== Caenorhabditis elegans cah-4, Alpha-carbonic anhydrase domain-containing protein [Q21614] ==

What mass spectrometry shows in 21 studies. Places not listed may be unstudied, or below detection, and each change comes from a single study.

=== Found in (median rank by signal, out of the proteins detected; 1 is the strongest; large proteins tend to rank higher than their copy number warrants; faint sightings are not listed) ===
- young adult	rank 610 of 4900 (3 studies, 570 to 2900)
- whole body	rank 620 of 4900 (6 studies, 270 to 900)
- whole animal	rank 980 of 4700 (4 studies, 890 to 1100)
- whole organism	rank 1100 of 4500 (5 studies, 520 to 1600)
- adult worm	rank 790 of 2100 (1 study)
- larva	rank 1300 of 3300 (1 study)
- dauer larva	rank 1300 of 3100 (1 study)
- gonad	rank 1700 of 2500 (1 study)

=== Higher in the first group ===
- day 15 vs day 1 of adulthood, wild type, in whole adult C. elegans worms: 2× (n=4)
- cisplatin (300 ug/ml, 6 h) vs untreated, in 1-day-old adult Caenorhabditis elegans wild-type worms: 2.7× (n=4)
- cisplatin (300 ug/ml, 6 h) vs untreated, in sek-1 mutants, in 1-day-old adult Caenorhabditis elegans sek-1 mutant worms: 1.5× (n=4)

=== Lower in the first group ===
- adult day 10 vs adult day 1, in single whole adult Caenorhabditis elegans worms: 1.6× (n=10)
- adult day 5 vs adult day 1, in single whole adult Caenorhabditis elegans worms: 1.9× (n=11)
- ncl-1 RNAi vs control RNAi at adult day 2, in whole adult Caenorhabditis elegans worms fed E. coli HT115: 1.7× (n=5)

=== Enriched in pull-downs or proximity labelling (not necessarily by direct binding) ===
- anti-Lys48-linked polyubiquitin IP vs anti-FLAG control IP, in immunoprecipitates from wild-type Caenorhabditis elegans at day 5 of adulthood: 4.7× (n=3)